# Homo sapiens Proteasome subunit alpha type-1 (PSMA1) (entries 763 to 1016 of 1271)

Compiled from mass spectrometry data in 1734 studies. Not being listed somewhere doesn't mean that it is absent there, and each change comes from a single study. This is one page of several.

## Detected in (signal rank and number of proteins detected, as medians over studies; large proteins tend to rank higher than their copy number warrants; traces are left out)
- skin | rank 530 of 2300 (14 studies, middle half 260 to 690)
- circulating osteoprogenitor cells | rank 590 of 2900 (1 study)
- mature scar | rank 410 of 1400 (1 study)
- aortic valve | rank 680 of 3800 (1 study)
- RT-112 cells | rank 570 of 2600 (2 studies, 250 to 880)
- hepatocyte spheroids | rank 630 of 3200 (3 studies, 420 to 720)
- spleen | rank 640 of 3200 (1 study)
- cerebral cortex | rank 760 of 4600 (6 studies, 490 to 1100)
- hippocampus | rank 730 of 4100 (4 studies, 700 to 840)
- 3D bone model | rank 650 of 3300 (1 study)
- olfactory neuroepithelial cells | rank 610 of 2900 (1 study)
- pleura | rank 850 of 5500 (1 study)
- brain parenchyma | rank 270 of 570 (1 study)
- dorsolateral prefrontal cortex | rank 610 of 2800 (1 study)
- glomeruli | rank 400 of 1200 (4 studies, 140 to 520)
- SF188 cells | rank 610 of 2800 (1 study)
- C1R cells | rank 550 of 2200 (1 study)
- urinary bladder | rank 640 of 3100 (2 studies, 62 to 1200)
- OMM2.5 cells | rank 670 of 3400 (1 study)
- left atrial appendage | rank 540 of 2200 (1 study)
- Patu-T cells | rank 610 of 2800 (1 study)
- H292 cells | rank 480 of 1700 (1 study)
- skeletal muscle myotubes | rank 690 of 3400 (2 studies, 420 to 950)
- sputum | rank 440 of 1400 (4 studies, 340 to 930)
- pancreatic tumor epithelium | rank 660 of 3200 (1 study)
- dermal interstitial fluid | rank 420 of 1300 (1 study)
- kidney tubulointerstitium | rank 980 of 6800 (1 study)
- right atrial appendage | rank 750 of 3900 (1 study)
- SGBS preadipocytes | rank 610 of 2600 (1 study)
- ileum | rank 710 of 3500 (1 study)
- Huh7 cells (Homo sapiens with Dengue virus) | rank 510 of 1800 (1 study)
- intestine | rank 590 of 2400 (2 studies, 510 to 670)
- ovarian clear cell carcinoma cells | rank 950 of 6100 (1 study)
- alveolar type 2 epithelial cells | rank 620 of 2600 (1 study)
- iPSC-derived skeletal muscle cells | rank 420 of 1200 (1 study)
- ovary | rank 740 of 3600 (2 studies, 610 to 880)
- cerebral arteries | rank 260 of 430 (1 study)
- left ventricle | rank 880 of 5000 (5 studies, 430 to 2000)
- differentiated neurons | rank 710 of 3200 (1 study)
- RC-K8 cells | rank 1100 of 7800 (1 study)
- gingival crevicular fluid (Homo sapiens with microbial community) | rank 620 of 2500 (1 study)
- ACH-3P cells | rank 640 of 2600 (1 study)
- breast | rank 640 of 2600 (5 studies, 470 to 720)
- meningioma | rank 510 of 1600 (2 studies, 380 to 630)
- placental villi (Homo sapiens with Zika virus) | rank 720 of 3200 (1 study)
- skin mast cells | rank 680 of 2900 (1 study)
- skeletal muscle | rank 580 of 2100 (17 studies, middle half 440 to 660)
- kidney stone | rank 260 of 400 (1 study)
- naive pluripotent stem cells | rank 840 of 4300 (1 study)
- visceral adipose tissue | rank 610 of 2300 (3 studies, 260 to 750)
- premotor cortex | rank 780 of 3700 (1 study)
- meibomian gland carcinoma cells | rank 790 of 3800 (1 study)
- tubulointerstitium | rank 460 of 1300 (1 study)
- lymph node | rank 580 of 2000 (1 study)
- white matter | rank 720 of 3100 (4 studies, 460 to 1000)
- PC-3 and PC-3M cells | rank 660 of 2600 (1 study)
- adipose tissue mast cells | rank 700 of 3000 (1 study)
- brainstem | rank 820 of 4000 (1 study)
- ascending colon | rank 620 of 2300 (1 study)
- placental villi | rank 740 of 3200 (1 study)
- hESC-derived organoids | rank 1100 of 7200 (1 study)
- meninges | rank 690 of 2800 (2 studies, 460 to 920)
- infrarenal aorta | rank 640 of 2300 (1 study)
- iPSC-derived endothelial cells | rank 1100 of 6700 (1 study)
- heart left ventricle | rank 740 of 3100 (5 studies, 400 to 1100)
- olfactory bulb | rank 740 of 3000 (2 studies, 680 to 800)
- dentate gyrus | rank 950 of 4900 (1 study)
- prefrontal cortex | rank 550 of 1600 (3 studies, 300 to 1100)
- muscle-tendon tissue | rank 750 of 3000 (1 study)
- duodenum | rank 500 of 1300 (2 studies, 410 to 590)
- substantia nigra | rank 780 of 3200 (4 studies, 420 to 950)
- teratoma | rank 810 of 3400 (1 study)
- right ventricle myocardium | rank 710 of 2600 (1 study)
- high-grade glioma | rank 810 of 3500 (2 studies, 660 to 970)
- cardiac microtissue | rank 800 of 3300 (1 study)
- pancreatic tumor stroma | rank 610 of 1900 (1 study)
- C-33 A cells | rank 520 of 1400 (1 study)
- amniotic fluid cells | rank 670 of 2200 (2 studies, 670 to 680)
- saliva | rank 430 of 860 (6 studies, 320 to 710)
- medial ganglionic eminence | rank 400 of 760 (1 study)
- D283 Med cells | rank 1400 of 9600 (1 study)
- kidney tubules | rank 1100 of 5000 (1 study)
- cerebellum | rank 930 of 3700 (5 studies, 740 to 1300)
- motor cortex | rank 840 of 3000 (1 study)
- metastatic pancreatic ductal adenocarcinoma tumor | rank 1300 of 7000 (1 study)
- glioblastoma tumor | rank 860 of 3100 (1 study)
- pancreatic ductal adenocarcinoma cells | rank 580 of 1400 (1 study)
- coronary artery | rank 460 of 880 (1 study)
- craniopharyngioma | rank 930 of 3600 (1 study)
- temporal cortex | rank 1100 of 4800 (2 studies, 690 to 1500)
- diffuse intrinsic pontine glioma cells | rank 800 of 2600 (1 study)
- cerebellar white matter | rank 470 of 890 (1 study)
- SiHa cells | rank 590 of 1400 (1 study)
- glioblastoma stem cells | rank 850 of 2900 (2 studies, 360 to 1300)
- oocytes | rank 690 of 1900 (1 study)
- OCI cells | rank 850 of 2900 (1 study)
- lens | rank 470 of 880 (2 studies, 340 to 600)
- striatum | rank 460 of 840 (1 study)
- NCM460 cells | rank 590 of 1300 (1 study)
- adipocytes | rank 980 of 3700 (2 studies, 850 to 1100)
- B-ALL cells | rank 690 of 1800 (1 study)
- CuFi-5 cells | rank 980 of 3700 (1 study)
- cultured adipocytes | rank 1300 of 6000 (1 study)
- AML blasts | rank 1200 of 5800 (2 studies, 450 to 2000)
- ileal surface epithelium | rank 530 of 1100 (1 study)
- iPSC-derived cardioids | rank 1100 of 4600 (1 study)
- type 2 skeletal muscle fibers | rank 720 of 1900 (1 study)
- iris | rank 870 of 2800 (1 study)
- dorsal subventricular zone | rank 460 of 770 (1 study)
- carotid artery | rank 780 of 2200 (1 study)
- chorionic villi | rank 470 of 770 (1 study)
- cartilage | rank 420 of 620 (1 study)
- abdominal aorta | rank 420 of 600 (1 study)
- mitral valve | rank 940 of 3000 (1 study)
- middle temporal gyrus | rank 980 of 3200 (1 study)
- lateral ganglionic eminence | rank 480 of 770 (1 study)
- MCF7-TR cells | rank 620 of 1300 (1 study)
- anus | rank 880 of 2600 (1 study)
- uterosacral ligament | rank 520 of 870 (1 study)
- type 1 skeletal muscle fibers | rank 760 of 1900 (1 study)
- temporal lobe | rank 1100 of 3800 (1 study)
- myospheres | rank 870 of 2500 (1 study)
- occipital cortex | rank 1100 of 3800 (1 study)
- leukocytes | rank 520 of 880 (1 study)
- cerebrospinal fluid | rank 640 of 1300 (2 studies, 410 to 870)
- spinal cord | rank 510 of 820 (1 study)
- proximal tubular epithelial cells | rank 1400 of 6400 (1 study)
- dental pulp | rank 530 of 870 (1 study)
- inner annulus fibrosus | rank 560 of 970 (1 study)
- epithelial cells | rank 960 of 2900 (1 study)
- sensorimotor cortex | rank 1000 of 3200 (1 study)
- OCI-Ly1 cells | rank 1600 of 7900 (1 study)
- VM-Cub-1 cells | rank 900 of 2400 (1 study)
- saliva (microbial community with Homo sapiens) | rank 620 of 1100 (1 study)
- breast lobules | rank 560 of 900 (1 study)
- femoral artery | rank 1100 of 3600 (1 study)
- subplate | rank 540 of 830 (1 study)
- SW480 and SW620 cells | rank 1100 of 3700 (1 study)
- JJN-3 cells | rank 1700 of 8400 (1 study)
- HCA2 fibroblasts | rank 850 of 2000 (1 study)
- endometrium | rank 1200 of 4000 (1 study)
- OV231 cells | rank 1600 of 7200 (1 study)
- outer annulus fibrosus | rank 760 of 1500 (1 study)
- appendix | rank 890 of 2000 (1 study)
- decidua | rank 860 of 1900 (1 study)
- gingiva | rank 750 of 1400 (1 study)
- 451Lu cells | rank 1300 of 4000 (1 study)
- urine | rank 940 of 2100 (4 studies, 460 to 1300)
- parietal cortex | rank 1300 of 3700 (1 study)
- iPSC-derived neural stem cells (Homo sapiens with Dengue virus) | rank 810 of 1500 (1 study)
- aqueous humor | rank 810 of 1500 (2 studies, 570 to 1100)
- NCI-H929 cells | rank 1900 of 8500 (1 study)
- blood plasma | rank 640 of 930 (3 studies, 490 to 750)
- cerebellar cortex | rank 720 of 1100 (2 studies, 430 to 1000)
- thyroid | rank 950 of 1900 (2 studies, 620 to 1300)
- iPSC-derived neural stem cells | rank 860 of 1500 (1 study)
- iPSC-derived neural stem cells (Homo sapiens with Zika virus) | rank 870 of 1500 (1 study)
- NUGC-4 cells | rank 1100 of 2300 (1 study)
- HFE145 cells | rank 1100 of 2400 (1 study)
- medulla oblongata | rank 1200 of 2900 (1 study)
- paraganglioma | rank 1400 of 3500 (1 study)
- 1411H cells | rank 1100 of 2100 (1 study)
- prostate tumor orthograft (Homo sapiens with Mus musculus) | rank 1400 of 3000 (1 study)
- PEO1 cells | rank 2100 of 6300 (1 study)
- bile duct | rank 1400 of 2800 (2 studies, 400 to 2400)
- HFF cells infected with parasites (Toxoplasma gondii with Homo sapiens) | rank 1700 of 4000 (1 study)
- MKN45 cells | rank 1300 of 2400 (1 study)
- HBLAK cells | rank 1300 of 2400 (1 study)
- adrenal medulla | rank 1500 of 2400 (1 study)
- SU-DIPGXIII cells | rank 1700 of 2600 (1 study)
- intracellular in epithelial cells (Pseudomonas aeruginosa with Homo sapiens) | rank 2400 of 4200 (1 study)

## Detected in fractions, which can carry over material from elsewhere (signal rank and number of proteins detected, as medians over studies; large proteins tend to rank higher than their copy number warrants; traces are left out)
- LNCaP cells, extracellular vesicles | rank 12 of 3800 (1 study)
- HepaRG cells, culture medium | rank 10 of 260 (1 study)
- cingulate gyrus, sarkosyl-insoluble fraction | rank 23 of 1100 (1 study)
- Brodmann area 39 cortex, sarkosyl-insoluble fraction | rank 30 of 1200 (1 study)
- AGS cells, extracellular vesicles | rank 35 of 1400 (1 study)
- AGS cells, extracellular vesicles (Homo sapiens with Helicobacter pylori) | rank 46 of 1600 (1 study)
- mesenchymal stromal cells, extracellular vesicles | rank 62 of 2200 (1 study)
- endothelial cell-pericyte junctions, cell-cell junctions | rank 35 of 630 (1 study)
- LS1034 cells, culture medium | rank 110 of 5700 (1 study)
- spinal microtissues, culture medium | rank 41 of 830 (1 study)
- breast fibroblasts, extracellular vesicles | rank 53 of 1100 (1 study)
- red blood cells, membranes | rank 44 of 770 (2 studies, 37 to 51)
- endothelial cells, extracellular vesicles | rank 53 of 1100 (1 study)
- RKO cells, culture medium | rank 76 of 2200 (1 study)
- HEK293T cells, extracellular vesicles | rank 77 of 2100 (3 studies, 76 to 690)
- 16HBE14o- cells, extracellular vesicles | rank 49 of 830 (1 study)
- red blood cells, membrane vesicles | rank 36 of 410 (1 study)
- MHCC97L cells, culture medium | rank 60 of 1100 (1 study)
- endometrial tumor, extracellular vesicles | rank 55 of 900 (1 study)
- pancreatic ductal adenocarcinoma cells, secretome | rank 110 of 3100 (1 study)
- A549 cells, late endosomes (Homo sapiens with Influenza A virus) | rank 170 of 7200 (1 study)
- HEK293T cells, gel filtration complex fractions | rank 82 of 1500 (1 study)
- ASC52telo cells, extracellular vesicles | rank 130 of 3700 (1 study)
- PC-3 cells, extracellular vesicles | rank 130 of 3600 (1 study)
- HT-29 cells, culture medium | rank 110 of 2200 (1 study)
- THP-1 cells, culture medium | rank 110 of 2000 (1 study)
- DiFi cells, extracellular nanoparticles | rank 87 of 1300 (1 study)
- BLaER1 cells, chromatin | rank 170 of 4800 (1 study)
- fibroblasts, cytosol | rank 200 of 6100 (1 study)
- LoVo cells, culture medium | rank 120 of 2100 (1 study)
- breast cancer cell lines, culture medium | rank 97 of 1500 (1 study)
- colorectal cancer cell lines, culture medium | rank 160 of 4100 (1 study)
- iPSC-derived cardiomyocytes, culture medium | rank 100 of 1500 (1 study)
- HPDE cells, culture medium | rank 120 of 2000 (1 study)
- lung cancer cell lines, culture medium | rank 180 of 4100 (1 study)
- fibroblasts, cytosol (Homo sapiens with Murine respirovirus) | rank 210 of 5900 (1 study)
- pancreatic cancer stem cells, culture medium | rank 100 of 1400 (1 study)
- 3D bone model, culture medium | rank 130 of 2300 (1 study)
- SW480 cells, culture medium | rank 180 of 3700 (2 studies, 140 to 210)
- hippocampus, lysis buffer extract | rank 200 of 4300 (1 study)
- IMR-90 cells, soluble fraction | rank 260 of 7100 (1 study)
- HEK293T cells, microsomes | rank 250 of 6400 (1 study)
- pancreatic cancer cells, culture medium | rank 120 of 1300 (1 study)
- COLO 205 cells, culture medium | rank 150 of 2200 (1 study)
- vascular smooth muscle cells, extracellular vesicles | rank 160 of 2300 (2 studies, 110 to 200)
- apoptotic bodies, extracellular vesicles | rank 160 of 2200 (1 study)
- AC16 cells, extracellular vesicles | rank 150 of 2000 (1 study)
- RL95-2 cells, extracellular vesicles | rank 130 of 1400 (1 study)
- brain microvascular endothelial cells, culture medium | rank 140 of 1700 (1 study)
- YTS-1 cells, extracellular vesicles | rank 71 of 410 (1 study)
- HCT116 cells, culture medium | rank 170 of 2400 (2 studies, 160 to 190)
- glioblastoma cells, culture medium | rank 170 of 2300 (2 studies, 140 to 190)
- PLB-985 cells, extracellular vesicles | rank 140 of 1500 (1 study)
- HNSCC cell lines, culture medium | rank 200 of 3000 (1 study)
- A549 cells, early endosomes (Homo sapiens with Influenza A virus) | rank 310 of 7400 (1 study)
- H1975 cells, culture medium | rank 130 of 1200 (1 study)
- Jurkat cells, extracellular vesicles | rank 200 of 3100 (2 studies, 74 to 330)
- HEK293 cells, cytosol | rank 220 of 3500 (1 study)
- iPSC-derived motor neurons, synaptosomes | rank 210 of 3300 (1 study)
- PLB-985 cells, extracellular vesicles (Homo sapiens with Aspergillus fumigatus) | rank 150 of 1500 (1 study)
- HUVEC, culture medium | rank 210 of 3100 (1 study)
- engineered vascular tissue, soluble extract | rank 340 of 8100 (1 study)
- Huh7 cells, culture medium | rank 140 of 1400 (1 study)
- Caco-2 cells, culture medium | rank 180 of 2100 (2 studies, 150 to 200)
- liver, microsomes | rank 240 of 3800 (1 study)
- DOK cells, migrasomes | rank 180 of 2300 (1 study)
- H1650 cells, culture medium | rank 100 of 730 (1 study)
- H1299 cells, nuclear inclusions | rank 230 of 3300 (1 study)
- MIA PaCa-2 cells, culture medium | rank 200 of 2600 (2 studies)
- frontal cortex, sarkosyl-insoluble fraction | rank 190 of 2100 (1 study)
- myotubes, culture medium | rank 210 of 2500 (1 study)
- lung microvascular endothelial cells, culture medium | rank 72 of 300 (1 study)
- HEK293 cells, soluble fraction | rank 280 of 4300 (1 study)
- prostate cancer cells, culture medium | rank 250 of 3600 (2 studies, 93 to 410)
- PANC-1 cells, culture medium | rank 200 of 2200 (2 studies, 160 to 240)
- HEK293F cells, cytosol | rank 230 of 2900 (1 study)
- N/TERT keratinocytes, culture medium | rank 120 of 740 (1 study)
- AsPC-1 cells, culture medium | rank 160 of 1300 (1 study)
- dental pulp stem cells, culture medium | rank 210 of 2300 (1 study)
- SUIT-2 cells, culture medium | rank 190 of 1900 (1 study)
- pancreatic stellate cells, culture medium | rank 200 of 2100 (1 study)
- C-33 A cells, cytoplasm | rank 210 of 2300 (1 study)
- seminal plasma, extracellular vesicles | rank 210 of 2200 (1 study)